# Proteins of lipid droplets isolated from nitrogen-starved Chlamydomonas reinhardtii

Lipid droplets store triacylglycerol, which the green alga Chlamydomonas reinhardtii accumulates heavily when deprived of nitrogen. Wild-type cells of strain CC4533 were starved of nitrogen, and their lipid droplets were floated on sucrose gradients and washed with detergent, high salt and urea to strip loosely bound proteins before label-free proteomics.

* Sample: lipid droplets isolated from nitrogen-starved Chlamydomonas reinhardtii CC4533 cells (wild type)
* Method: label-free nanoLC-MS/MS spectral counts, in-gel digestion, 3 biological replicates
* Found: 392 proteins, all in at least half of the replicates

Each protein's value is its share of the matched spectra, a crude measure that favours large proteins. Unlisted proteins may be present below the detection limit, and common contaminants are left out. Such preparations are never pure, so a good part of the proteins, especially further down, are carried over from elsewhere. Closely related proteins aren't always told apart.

CHLRE_09g405500v5 (Uncharacterized protein): 56000 ppm; Cre07.g324200.t1.2: 35000 ppm; CHLRE_03g171050v5 (Glycoside hydrolase): 30000 ppm; CHLRE_12g540550v5 (AB hydrolase-1 domain-containing protein): 25000 ppm; CHLRE_09g398700v5 (Uncharacterized protein): 21000 ppm; ABT (ADP,ATP carrier protein): 16000 ppm; CHLRE_16g672650v5 (Mitochondrial substrate carrier protein): 16000 ppm; CHLRE_05g248150v5 (Phospholipid/glycerol acyltransferase domain-containing protein): 16000 ppm; CHLRE_16g685400v5 (Uncharacterized protein): 15000 ppm; CHLRE_13g566650v5 (Long-chain-fatty-acid--CoA ligase): 15000 ppm; CHLRE_05g241950v5 (Uncharacterized protein): 15000 ppm; CHLRE_12g518650v5 (3-beta hydroxysteroid dehydrogenase/isomerase domain-containing protein): 10000 ppm; CHLRE_03g172300v5 (CR057 protein): 9600 ppm; CHLRE_02g081050v5 (Flagellar associated protein): 9300 ppm; CHLRE_06g273250v5 (Glycerol-3-phosphate acyltransferase): 9100 ppm; CHLRE_02g095147v5 (Alpha-1,3/1,6-mannosyltransferase ALG2): 8900 ppm; Cre04.g222750.t1.1: 8300 ppm; CHLRE_06g278102v5 (Uncharacterized protein): 8300 ppm; CHLRE_01g011100v5 (Terpene cyclase/mutase family member): 8200 ppm; CHLRE_01g013700v5 (Uncharacterized protein): 8000 ppm; CHLRE_06g285250v5 (Chlorophyll a-b binding protein, chloroplastic): 7800 ppm; Cre02.g116750.t1.1: 7800 ppm; CHLRE_03g196900v5 (Uncharacterized protein): 7300 ppm; CHLRE_06g269300v5 (DUF1365-domain-containing protein): 6800 ppm; CHLRE_15g639150v5 (Mitochondrial proton/calcium exchanger protein): 6700 ppm; CHLRE_10g419950v5 (SAM domain-containing protein): 6700 ppm.
YPTC1 (GTP-binding protein YPTC1): 6600 ppm; CHLRE_17g707300v5 (Phospholipid/glycerol acyltransferase domain-containing protein): 6400 ppm; CHLRE_09g394436v5 (H(+)-exporting diphosphatase): 6000 ppm; NP_958375.1_18 (photosystem I P700 chlorophyll a apoprotein A1): 5800 ppm; CHLRE_04g212300v5 (PPM-type phosphatase domain-containing protein): 5800 ppm; NP_958420.1_63 (photosystem II protein D2): 5700 ppm; Cre04.g232104.t1.1: 5700 ppm; CHLRE_12g509750v5 (Uncharacterized protein): 5600 ppm; CHLRE_17g702750v5 (3-dehydrosphinganine reductase): 5500 ppm; CHLRE_11g477950v5 (ADP-ribosylglycohydrolase): 5500 ppm; Cre15.g638500.t1.2: 5500 ppm; NP_958388.1_31 (photosystem II 47 kDa protein): 5200 ppm; CHLRE_06g263450v5 (Elongation factor Tu, chloroplastic): 5200 ppm; CHLRE_09g390763v5 (Uncharacterized protein): 4900 ppm; YPTC5 (GTP-binding protein YPTC5): 4800 ppm; CHLRE_16g691552v5 (NADH:ubiquinone reductase (non-electrogenic)): 4800 ppm; CHLRE_02g092250v5 (peptidylprolyl isomerase): 4700 ppm; CHLRE_02g119050v5 (protein-S-isoprenylcysteine alpha-carbonyl methylesterase): 4700 ppm; ATP2 (ATP synthase subunit beta, mitochondrial): 4600 ppm; CHLRE_17g718600v5 (Serine aminopeptidase S33 domain-containing protein): 4600 ppm; CHLRE_10g460350v5 (Phospholipid/glycerol acyltransferase domain-containing protein): 4500 ppm; CHLRE_09g388750v5 (SAC domain-containing protein): 4500 ppm; NP_958422.1_65 (photosystem II 44 kDa protein): 4400 ppm; CHLRE_12g523850v5 (mitochondrial processing peptidase): 4300 ppm; CHLRE_01g025350v5 (YdbS-like PH domain-containing protein): 4200 ppm; CHLRE_08g358526v5 (ADP,ATP carrier protein): 4200 ppm.
PSAF (Photosystem I reaction center subunit III, chloroplastic): 4200 ppm; CHLRE_03g200100v5 (UBX domain-containing protein): 4200 ppm; PORA (Protochlorophyllide reductase, chloroplastic): 4100 ppm; CHLRE_12g516550v5 (Glycosyltransferase subfamily 4-like N-terminal domain-containing protein): 4100 ppm; CHLRE_03g157700v5 (Uncharacterized protein): 3900 ppm; CHLRE_13g603000v5 (PDEase domain-containing protein): 3700 ppm; CHLRE_09g401886v5 (Cytochrome c peroxidase, mitochondrial): 3600 ppm; Lhcb4 (Chlorophyll a-b binding protein CP29): 3600 ppm; CHLRE_03g173900v5 (RING-type E3 ubiquitin transferase): 3600 ppm; CHLRE_06g278188v5 (NADH dehydrogenase [ubiquinone] 1 beta subcomplex subunit 7): 3500 ppm; CHLRE_17g734644v5 (Squalene monooxygenase): 3500 ppm; CHLRE_01g048950v5 (Uridine 5'-monophosphate synthase): 3500 ppm; CHLRE_01g047550v5 (Uncharacterized protein): 3400 ppm; CHLRE_01g042750v5 (Aconitate hydratase, mitochondrial): 3400 ppm; CHLRE_02g097800v5 (ABC transporter, multidrug resistance associated protein): 3400 ppm; CHLRE_07g324750v5 (Uncharacterized protein): 3300 ppm; Cre01.g049500.t1.2: 3200 ppm; Cre16.g691850.t1.2: 3200 ppm; CHLRE_16g665364v5 (Gliding motility related CaM kinase): 3200 ppm; CHLRE_01g054500v5 (NAD(P) transhydrogenase, mitochondrial): 3200 ppm; CHLRE_12g517400v5 (Uncharacterized protein): 3200 ppm; NP_958404.1_47 (photosystem I P700 chlorophyll a apoprotein A2): 3200 ppm; CHLRE_09g402775v5 (SPX domain-containing protein): 3200 ppm; CHLRE_08g375350v5 (Uncharacterized protein): 3100 ppm; CHLRE_02g073600v5 (Uncharacterized protein): 3100 ppm; CHLRE_08g363100v5 (Chitin-binding type-2 domain-containing protein): 3100 ppm.
CHLRE_06g278119v5 (AB hydrolase-1 domain-containing protein): 3100 ppm; CHLRE_06g308950v5 (Reticulon-like protein): 3000 ppm; YPTC6 (Ras-related protein YPTC6): 3000 ppm; CHLRE_06g278185v5 (UDP-glucose 6-dehydrogenase): 3000 ppm; Cre09.g395950.t1.2: 2900 ppm; CHLRE_12g485150v5 (Glyceraldehyde-3-phosphate dehydrogenase): 2900 ppm; CHLRE_12g532200v5 (AB hydrolase-1 domain-containing protein): 2900 ppm; CHLRE_03g182050v5 (Long-chain-fatty-acid--CoA ligase): 2900 ppm; CHLRE_16g690431v5 (FAD-binding domain-containing protein): 2800 ppm; CHLRE_01g007051v5 (Uncharacterized protein): 2800 ppm; CHLRE_05g242858v5 (Uncharacterized protein): 2700 ppm; CHLRE_10g456000v5 (NAD(P)H dehydrogenase (quinone)): 2700 ppm; Cre01.g066917.t1.1: 2600 ppm; CHLRE_12g540500v5 (Peroxisomal biogenesis factor 11): 2600 ppm; CHLRE_16g689087v5 (Reticulon-like protein): 2600 ppm; CHLRE_15g637761v5 (ABC transporter domain-containing protein): 2600 ppm; CHLRE_12g508500v5 (Peptidase M20 dimerisation domain-containing protein): 2500 ppm; CHLRE_02g115900v5 (Uncharacterized protein): 2500 ppm; NP_958406.1_49 (ATP synthase CF1 alpha subunit): 2500 ppm; CHLRE_01g018450v5 (DUF1214 domain-containing protein): 2500 ppm; TUBB1 (Tubulin beta-1/beta-2 chain): 2500 ppm; CHLRE_12g505400v5 (1-alkyl-2-acetylglycerophosphocholine esterase): 2500 ppm; Cre01.g051900.t1.2: 2400 ppm; Cre16.g687900.t1.2: 2400 ppm; PSAG (Photosystem I reaction center subunit V, chloroplastic): 2400 ppm; Cre06.g278213.t1.1: 2400 ppm.
CHLRE_02g115800v5 (Uncharacterized protein): 2400 ppm; Cre01.g018800.t1.2: 2400 ppm; CHLRE_02g145800v5 (Malate dehydrogenase): 2400 ppm; Cre10.g459200.t1.2: 2400 ppm; CHLRE_03g171350v5 (Translocon Sec61/SecY plug domain-containing protein): 2400 ppm; CHLRE_02g079800v5 (Uncharacterized protein): 2300 ppm; CHLREDRAFT_190403 (Mitochondrial cardiolipin hydrolase): 2300 ppm; CHLRE_06g263250v5 (Uncharacterized protein): 2300 ppm; CHLRE_06g278750v5 (Uncharacterized protein): 2300 ppm; CHLRE_02g107550v5 (Uncharacterized protein): 2200 ppm; NP_958377.1_20 (photosystem II protein D1): 2200 ppm; CHLRE_15g641250v5 (EF-hand domain-containing protein): 2200 ppm; CHLRE_18g750047v5 (Uncharacterized protein): 2200 ppm; CHLRE_05g233850v5 (DUF676 domain-containing protein): 2200 ppm; CHLRE_12g555150v5 (Putative NADH:ubiquinone oxidoreductase 17.8 kDa subunit): 2100 ppm; CHLRE_16g657350v5 (Uncharacterized protein): 2100 ppm; CHLRE_07g338050v5 (Uncharacterized protein): 2100 ppm; CHLRE_06g263300v5 (Peroxisomal biogenesis factor 11): 2100 ppm; CHLRE_08g378050v5 (Mitochondrial NADH:ubiquinone oxidoreductase 16 kDa subunit): 2000 ppm; CHLRE_01g045550v5 (Sugar phosphate transporter domain-containing protein): 2000 ppm; CHLRE_04g223300v5 (Uncharacterized protein): 2000 ppm; CHLRE_17g738050v5 (Uncharacterized protein): 2000 ppm; CHLRE_10g439850v5 (Transmembrane 9 superfamily member): 2000 ppm; CHLRE_17g707900v5 (Uncharacterized protein): 2000 ppm; CHLRE_06g297400v5 (Enoyl reductase (ER) domain-containing protein): 2000 ppm; CHLRE_09g392867v5 (Uncharacterized protein): 1900 ppm.
CHLRE_12g557252v5 (ELMO domain-containing protein): 1900 ppm; CHLRE_17g708250v5 (Uncharacterized protein): 1900 ppm; CHLRE_03g172500v5 (Ubiquinol oxidase): 1800 ppm; CHLRE_03g204650v5 (Mitochondrial NADH:ubiquinone oxidoreductase 13 kDa subunit): 1800 ppm; Cre06.g272650.t1.2: 1800 ppm; CHLRE_17g723850v5 (Seipin): 1800 ppm; CHLRE_01g020350v5 (Uncharacterized protein): 1800 ppm; CHLRE_07g349350v5 (Uncharacterized protein): 1800 ppm; CHLRE_02g114600v5 (Peroxiredoxin): 1800 ppm; NP_958410.1_53 (ATP synthase CF0 B subunit): 1800 ppm; CHLRE_11g467668v5 (NADH dehydrogenase [ubiquinone] 1 beta subcomplex subunit 9): 1700 ppm; Cre06.g257500.t1.2: 1700 ppm; CHLRE_13g567600v5 (Uncharacterized protein): 1600 ppm; CHLRE_03g180750v5 (5-methyltetrahydropteroyltriglutamate--homocysteine S-methyltransferase): 1600 ppm; PSBR (Photosystem II protein PSBR, chloroplastic): 1600 ppm; CHLRE_12g541352v5 (Partial AB-hydrolase lipase domain-containing protein): 1600 ppm; CHLRE_07g343700v5 (dihydrolipoyllysine-residue succinyltransferase): 1500 ppm; CHLRE_10g424450v5 (Uncharacterized protein): 1500 ppm; Cre06.g283050.t1.2: 1500 ppm; CHLRE_09g416150v5 (Mitochondrial NADH:ubiquinone oxidoreductase 19 kDa subunit): 1500 ppm; CHLRE_01g044800v5 (formate C-acetyltransferase): 1500 ppm; CHLRE_01g002500v5 (Uncharacterized protein): 1500 ppm; CHLRE_01g018600v5 (BAP29/BAP31 transmembrane domain-containing protein): 1500 ppm; CHLRE_01g000900v5 (Uncharacterized protein): 1500 ppm; CHLRE_05g234700v5 (Pyruvate kinase): 1500 ppm; CHLRE_02g074150v5 (histidine kinase): 1500 ppm.
CHLRE_16g664600v5 (NADH dehydrogenase [ubiquinone] 1 alpha subcomplex subunit 13): 1400 ppm; CHLRE_07g318450v5 (Protein transport protein Sec61 subunit beta): 1400 ppm; CHLRE_02g113100v5 (Mitochondrial pyruvate carrier): 1400 ppm; CHLRE_06g260350v5 (J domain-containing protein): 1400 ppm; CHLRE_01g005050v5 (Golgi apparatus protein 1): 1400 ppm; CHLRE_05g233305v5 (Uncharacterized protein): 1400 ppm; CHLRE_11g481250v5 (AB hydrolase-1 domain-containing protein): 1400 ppm; CHLRE_17g705000v5 (Uncharacterized protein): 1400 ppm; CHLRE_13g568400v5 (AAA+ ATPase domain-containing protein): 1300 ppm; CHLRE_12g535950v5 (Uncharacterized protein): 1300 ppm; CHLRE_09g393650v5 (Protein kinase domain-containing protein): 1300 ppm; Cre12.g548400.t1.2: 1300 ppm; CHLRE_12g512000v5 (Golgi apparatus protein 1): 1300 ppm; NP_958396.1_39 (photosystem II protein V): 1300 ppm; NP_958414.1_57 (ATP synthase CF1 beta subunit): 1300 ppm; CHLRE_06g278162v5 (Pherophorin-C3 protein): 1300 ppm; Cre10.g452900.t1.2: 1300 ppm; CHLRE_11g480650v5 (Uncharacterized protein): 1300 ppm; Cre10.g425900.t1.2: 1300 ppm; CHLRE_16g680454v5 (Uncharacterized protein): 1300 ppm; CHLRE_01g007850v5 (Uncharacterized protein): 1200 ppm; NP_958358.1_1 (cytochrome f): 1200 ppm; CHLRE_10g444800v5 (Uncharacterized protein): 1200 ppm; CHLRE_11g467640v5 (Uncharacterized protein): 1200 ppm; CHLRE_17g722750v5 (Uncharacterized protein): 1200 ppm; psaD (Photosystem I reaction center subunit II, chloroplastic): 1200 ppm.
CHLRE_01g017050v5 (Uncharacterized protein): 1200 ppm; CHLRE_11g467535v5 (Uncharacterized protein): 1200 ppm; CHLRE_02g093650v5 (Uncharacterized protein): 1200 ppm; CHLRE_15g635850v5 (F-ATPase gamma subunit): 1200 ppm; CHLRE_17g715300v5 (Polycystin cation channel PKD1/PKD2 domain-containing protein): 1200 ppm; CHLRE_16g691327v5 (Uncharacterized protein): 1200 ppm; CHLRE_12g489200v5 (AB hydrolase-1 domain-containing protein): 1200 ppm; CHLRE_06g262700v5 (Cytochrome b-c1 complex subunit 7): 1100 ppm; CHLRE_13g569850v5 (Ammonium transporter): 1100 ppm; CHLRE_01g010400v5 (Uncharacterized protein): 1100 ppm; CHLRE_14g617826v5 (Mitochondrial NADH:ubiquinone oxidoreductase 23 kDa subunit): 1100 ppm; CHLRE_02g100200v5 (Mitochondrial NADH:ubiquinone oxidoreductase 19 kDa subunit): 1100 ppm; PSAH (Photosystem I reaction center subunit VI, chloroplastic): 1100 ppm; Cre10.g452050.t1.2: 1100 ppm; CHLRE_12g550450v5 (Uncharacterized protein): 1100 ppm; CHLRE_02g142687v5 (ADP-ribosylation factor): 1100 ppm; CHLRE_18g749397v5 (Uncharacterized protein): 1100 ppm; CHLRE_17g713200v5 (Uncharacterized protein): 1100 ppm; CHLRE_07g333900v5 (Putative NADH:ubiquinone oxidoreductase 12.5 kDa subunit): 1000 ppm; CHLRE_12g534600v5 (Uncharacterized protein): 1000 ppm; CHLRE_07g340350v5 (Uncharacterized protein): 1000 ppm; CHLRE_03g177500v5 (HVA22-like protein): 1000 ppm; CHLRE_08g358950v5 (MICOS complex subunit MIC60): 1000 ppm; CHLRE_17g745097v5 (FAS1 domain-containing protein): 1000 ppm; CHLRE_17g705900v5 (Uncharacterized protein): 1000 ppm; CHLRE_03g146527v5 (glutamate-5-semialdehyde dehydrogenase): 1000 ppm.
CHLRE_10g423300v5 (Peptidase S9 prolyl oligopeptidase catalytic domain-containing protein): 1000 ppm; CHLRE_08g378900v5 (NADH-ubiquinone oxidoreductase chain 3): 1000 ppm; CHLRE_06g283150v5 (Peroxisome biogenesis 22-like): 1000 ppm; CHLRE_08g372100v5 (Uncharacterized protein): 1000 ppm; CHLRE_13g581600v5 (Uncharacterized protein): 1000 ppm; CHLRE_17g703800v5 (Urea active transporter): 1000 ppm; CHLRE_16g663200v5 (cGMP-dependent protein kinase): 1000 ppm; CHLRE_03g165900v5 (Phosphoglycerate mutase-like protein): 1000 ppm; PHOT (Phototropin): 1000 ppm; CHLRE_03g144967v5 (AAA+ ATPase domain-containing protein): 920 ppm; CHLRE_11g468950v5 (Complex III subunit 9): 910 ppm; CHLRE_16g673505v5 (Uncharacterized protein): 910 ppm; CHLRE_01g019850v5 (AAA+ ATPase domain-containing protein): 910 ppm; Cre02.g076900.t1.1: 910 ppm; CHLRE_17g721300v5 (Uncharacterized protein): 910 ppm; CHLRE_03g145507v5 (Uncharacterized protein): 910 ppm; CHLRE_09g405850v5 (NADH dehydrogenase subunit 7): 910 ppm; GAPA (Glyceraldehyde-3-phosphate dehydrogenase A, chloroplastic): 910 ppm; RBCS1/RBCS2 (Ribulose bisphosphate carboxylase small subunit, chloroplastic 1): 910 ppm; CHLRE_16g659350v5 (Uncharacterized protein): 910 ppm; CHLRE_01g039350v5 (NADPH--hemoprotein reductase): 910 ppm; CHLRE_12g508750v5 (Chlorophyll a-b binding protein, chloroplastic): 910 ppm; CHLRE_01g045100v5 (Uncharacterized protein): 910 ppm; CHLRE_02g113200v5 (Glutamine synthetase): 910 ppm; CHLRE_01g042550v5 (ER membrane protein complex subunit 1): 900 ppm; CHLRE_07g330100v5 (dolichyl-diphosphooligosaccharide--protein glycotransferase): 900 ppm.
CHLRE_10g420000v5 (Uncharacterized protein): 900 ppm; CHLRE_07g325756v5 (Uncharacterized protein): 900 ppm; CHLRE_06g267200v5 (NADH:ubiquinone oxidoreductase 20,9 kD-like subunit): 820 ppm; CHLRE_12g492650v5 (FAS1 domain-containing protein): 810 ppm; CHLRE_07g344950v5 (Chlorophyll a-b binding protein, chloroplastic): 810 ppm; CHLRE_09g395350v5 (Uncharacterized protein): 810 ppm; CHLRE_09g402300v5 (Uncharacterized protein): 810 ppm; CHLRE_12g492600v5 (FAS1 domain-containing protein): 810 ppm; CHLRE_02g094250v5 (Mitochondrial carrier protein): 810 ppm; CHLRE_06g295400v5 (Mitochondrial carrier protein): 810 ppm; CHLRE_07g325728v5 (VOC domain-containing protein): 810 ppm; CHLRE_03g175200v5 (Bacterial surface antigen (D15) domain-containing protein): 810 ppm; Cre16.g673650.t1.1: 810 ppm; CHLRE_12g532100v5 (Uncharacterized protein): 810 ppm; CHLRE_08g368450v5 (Ribophorin II): 810 ppm; CHLRE_11g468300v5 (Uncharacterized protein): 810 ppm; CHLRE_02g088000v5 (Prohibitin): 810 ppm; CHLRE_17g696850v5 (HVA22-like protein): 810 ppm; NP_958362.1_5 (elongation factor Tu): 810 ppm; NP_958365.1_8 (cytochrome b6): 810 ppm; CHLRE_16g685700v5 (Uncharacterized protein): 810 ppm; ATPD (ATP synthase delta chain, chloroplastic): 810 ppm; CHLRE_16g689423v5 (EamA domain-containing protein): 800 ppm; CHLRE_05g232752v5 (Uncharacterized protein): 710 ppm; CHLRE_06g267700v5 (Peptidase S49 domain-containing protein): 710 ppm; CHLRE_06g293850v5 (Uncharacterized protein): 710 ppm.
PSAK (Photosystem I reaction center subunit psaK, chloroplastic): 710 ppm; CHLRE_13g571700v5 (Calcium-dependent protein kinase): 710 ppm; CHLRE_09g390319v5 (SEC7 domain-containing protein): 710 ppm; NP_958423.1_66 (photosystem I subunit VII): 710 ppm; CHLRE_07g340200v5 (Uncharacterized protein): 710 ppm; CHLRE_12g559350v5 (Oxidoreductase): 710 ppm; CHLRE_09g390604v5 (Uncharacterized protein): 710 ppm; CHLRE_03g176400v5 (Protein kinase domain-containing protein): 710 ppm; CHLRE_01g020305v5 (Uncharacterized protein): 710 ppm; CHLRE_17g701500v5 (DnaJ-like protein): 710 ppm; CHLRE_02g074650v5 (ACB domain-containing protein): 710 ppm; CHLRE_09g394850v5 (LrgB-like protein): 710 ppm; Cre03.g156900.t1.2: 710 ppm; TUBA1 (Tubulin alpha-1 chain): 710 ppm; CHLRE_17g719000v5 (RNA helicase): 710 ppm; CYC1 (Cytochrome c): 710 ppm; CHLRE_05g242350v5 (P-type Ca(2+) transporter): 700 ppm; CHLRE_12g507400v5 (Long-chain-fatty-acid--CoA ligase): 700 ppm; CHLRE_03g149650v5 (carotenoid 9,10-dioxygenase): 700 ppm; CHLRE_02g142950v5 (Uncharacterized protein): 700 ppm; CHLRE_16g655600v5 (VASt domain-containing protein): 700 ppm; CHLRE_15g635067v5 (PBP domain-containing protein): 700 ppm; CHLRE_04g231614v5 (Disease resistance R13L4/SHOC-2-like LRR domain-containing protein): 700 ppm; CHLRE_06g298650v5 (RNA helicase): 700 ppm; CHLRE_06g278172v5 (R-SNARE protein, VAMP71-family): 700 ppm; Cre04.g229300.t1.1: 700 ppm.
PSBP (Oxygen-evolving enhancer protein 2, chloroplastic): 700 ppm; CHLRE_12g516200v5 (Elongation factor Tu, chloroplastic): 700 ppm; CHLRE_06g259600v5 (Uncharacterized protein): 700 ppm; CHLRE_17g696350v5 (Uncharacterized protein): 700 ppm; CHLRE_16g668350v5 (Uncharacterized protein): 610 ppm; CHLRE_14g614100v5 (Dolichyl-diphosphooligosaccharide--protein glycosyltransferase 48 kDa subunit): 610 ppm; Cre09.g415850.t1.2: 610 ppm; CHLRE_12g500500v5 (Methyltransferase): 610 ppm; CHLRE_02g108400v5 (Dolichyl-diphosphooligosaccharide--protein glycosyltransferase subunit DAD1): 610 ppm; CHLRE_02g077550v5 (Pherophorin domain-containing protein): 610 ppm; CHLRE_03g206450v5 (Uncharacterized protein): 610 ppm; CHLRE_17g734300v5 (AIG1-type G domain-containing protein): 600 ppm; CHLRE_06g260200v5 (Uncharacterized protein): 600 ppm; CHLRE_03g177900v5 (Metaxin): 600 ppm; CHLRE_06g254400v5 (fumarate hydratase): 600 ppm; CHLRE_01g024350v5 (Transmembrane 9 superfamily member): 600 ppm; CHLRE_12g525150v5 (Uncharacterized protein): 600 ppm; Cre05.g248400.t1.2: 600 ppm; CHLRE_13g584850v5 (Uncharacterized protein): 600 ppm; CHLRE_02g117050v5 (Protein kinase domain-containing protein): 600 ppm; CHLRE_16g675958v5 (Transmembrane 9 superfamily member): 600 ppm; CHLRE_04g214700v5 (PNPLA domain-containing protein): 600 ppm; CHLRE_06g262400v5 (Patatin): 600 ppm; CHLRE_11g467575v5 (Clp R domain-containing protein): 600 ppm; CHLRE_15g640650v5 (Uncharacterized protein): 600 ppm; CHLRE_12g524600v5 (AB hydrolase-1 domain-containing protein): 600 ppm.
CHLRE_09g390282v5 (Uncharacterized protein): 600 ppm; CHLRE_05g232002v5 (Acyl-coenzyme A oxidase): 600 ppm; Cre06.g252550.t1.1: 510 ppm; CHLRE_12g519350v5 (Prohibitin): 510 ppm; CHLRE_03g164700v5 (Uncharacterized protein): 510 ppm; CHLRE_03g186150v5 (Optic atrophy 3 protein): 510 ppm; CHLRE_12g485800v5 (AAA+ ATPase domain-containing protein): 510 ppm; CHLRE_06g308900v5 (Bacterial surface antigen (D15) domain-containing protein): 510 ppm; CHLRE_02g104350v5 (Thioredoxin domain-containing protein): 510 ppm; CHLRE_06g290100v5 (Syntaxin 6): 510 ppm; CHLRE_03g167101v5 (Uncharacterized protein): 510 ppm; CHLRE_09g401145v5 (Endonuclease/exonuclease/phosphatase domain-containing protein): 510 ppm; CHLRE_06g260700v5 (Adenine/guanine permease AZG1): 510 ppm; Cre03.g194850.t1.2: 510 ppm; CHLRE_10g434450v5 (Putative NADH:ubiquinone oxidoreductase 39 kDa subunit): 510 ppm; CHLRE_13g582800v5 (ATP-grasp domain-containing protein): 510 ppm; CHLRE_10g448350v5 (Uncharacterized protein): 510 ppm; Cre12.g539000.t1.2: 500 ppm; CHLRE_03g174300v5 (Uncharacterized protein): 500 ppm; CHLRE_08g375200v5 (EF-hand domain-containing protein): 500 ppm; CHLRE_06g300100v5 (N-acetylglucosaminylphosphatidylinositol deacetylase): 500 ppm; CHLRE_12g527050v5 (CRAL-TRIO domain-containing protein): 500 ppm; CHLRE_13g591951v5 (Uncharacterized protein): 500 ppm; CHLRE_03g149100v5 (Citrate synthase): 500 ppm; CHLRE_06g296500v5 (Uncharacterized protein): 500 ppm; CHLRE_16g675850v5 (Acyl-CoA dehydrogenase): 500 ppm.
CHLRE_17g725200v5 (MDR-like ABC transporter): 500 ppm; CHLRE_13g590400v5 (Fibronectin type-III domain-containing protein): 500 ppm; CHLRE_03g164600v5 (Plasma membrane ATPase): 500 ppm; CHLRE_03g159254v5 (Ammonium transporter): 500 ppm; CHLRE_09g405550v5 (Mitochondrial import inner membrane translocase subunit Tim21): 410 ppm; CHLRE_12g515150v5 (MICOS complex subunit MIC10): 410 ppm; CHLRE_08g358552v5 (Uncharacterized protein): 410 ppm; CHLRE_03g182900v5 (Uncharacterized protein): 410 ppm; CHLRE_10g433950v5 (Cyanobacterial aminoacyl-tRNA synthetase CAAD domain-containing protein): 410 ppm; CHLRE_01g001950v5 (Uncharacterized protein): 400 ppm; CHLRE_01g010700v5 (t-SNARE coiled-coil homology domain-containing protein): 400 ppm; CHLRE_07g313250v5 (ABC transporter domain-containing protein): 400 ppm; CHLRE_03g205750v5 (C-CAP/cofactor C-like domain-containing protein): 400 ppm; CHLRE_09g414250v5 (Alpha-1,3-glucosyltransferase): 400 ppm; CHLRE_01g036850v5 (Proline dehydrogenase): 400 ppm; CHLRE_16g669950v5 (UDP-N-acetylglucosamine transferase subunit ALG14): 400 ppm; CHLRE_09g400400v5 (ER membrane protein complex subunit 3): 400 ppm; CHLRE_09g386735v5 (Acetyltransferase component of pyruvate dehydrogenase complex): 400 ppm; CHLRE_10g453350v5 (RING-type domain-containing protein): 400 ppm; CHLRE_14g618400v5 (ABC transporter domain-containing protein): 400 ppm; CHLRE_09g392430v5 (Uncharacterized protein): 400 ppm; CHLRE_10g431950v5 (Protein kinase domain-containing protein): 400 ppm; CHLRE_10g456050v5 (NAD(P)H dehydrogenase (quinone)): 400 ppm; CHLRE_06g251650v5 (SPX domain-containing protein): 400 ppm; CHLRE_02g075400v5 (Uncharacterized protein): 400 ppm; CHLRE_07g327400v5 (NADH:ubiquinone oxidoreductase 30kDa subunit domain-containing protein): 400 ppm.
CHLRE_16g690879v5 (Band 7 domain-containing protein): 400 ppm; CHLRE_03g206750v5 (Uncharacterized protein): 400 ppm; CHLRE_10g428650v5 (Uncharacterized protein): 400 ppm; CHLRE_14g610750v5 (Protein DETOXIFICATION): 400 ppm; CHLRE_02g119100v5 (protein-S-isoprenylcysteine alpha-carbonyl methylesterase): 400 ppm; CHLRE_12g495250v5 (Uncharacterized protein): 300 ppm; CHLRE_17g715350v5 (Arf-GAP domain-containing protein): 300 ppm; CHLRE_13g607550v5 (Uncharacterized protein): 300 ppm; CHLRE_01g001100v5 (Uncharacterized protein): 300 ppm; CHLRE_13g579850v5 (Endoplasmic reticulum-Golgi intermediate compartment protein 3): 300 ppm; CHLRE_10g433400v5 (Mitochondrial pyruvate carrier): 300 ppm; CHLRE_12g530550v5 (DAGKc domain-containing protein): 300 ppm; CHLRE_16g664700v5 (SURF1-like protein): 300 ppm; CHLRE_03g194350v5 (Proton pump-interactor 1): 300 ppm; CHLRE_17g733950v5 (Endonuclease/exonuclease/phosphatase domain-containing protein): 300 ppm; CHLRE_16g696000v5 (Uncharacterized protein): 300 ppm; CHLRE_14g613950v5 (ABC transporter domain-containing protein): 300 ppm; Cre12.g561550.t1.2: 300 ppm; CHLRE_17g699650v5 (ditrans,polycis-polyprenyl diphosphate synthase [(2E,6E)-farnesyldiphosphate specific]): 300 ppm; CHLRE_09g388850v5 (Calcium-transporting ATPase): 300 ppm; CHLRE_10g454025v5 (Peroxisomal membrane protein PEX14): 300 ppm; CHLRE_12g507750v5 (Protein kinase domain-containing protein): 300 ppm; CHLRE_16g666334v5 (galactinol--sucrose galactosyltransferase): 300 ppm; CHLRE_17g744447v5 (P-type ATPase A domain-containing protein): 300 ppm; CHLRE_07g340850v5 (Uncharacterized protein): 300 ppm; CHLRE_14g615600v5 (DUF676 domain-containing protein): 300 ppm.
CHLRE_17g745697v5 (Protein ENHANCED DISEASE RESISTANCE 2 C-terminal domain-containing protein): 300 ppm; CHLRE_26g756747v5 (Uncharacterized protein): 300 ppm.

Lipid-metabolism enzymes rank high: an AB hydrolase-1 domain protein (the lysolipid lipase ABHD1), several phospholipid/glycerol acyltransferases, glycerol-3-phosphate acyltransferase, a long-chain fatty acid–CoA ligase and a glycoside hydrolase. Photosystem, light-harvesting and mitochondrial carrier and ATP synthase proteins are also present, probably from thylakoid and mitochondrial membranes that stay attached to droplets during isolation, so their presence does not prove residence on the droplet surface. The three replicates came from only two independent droplet isolations, so they are not fully independent.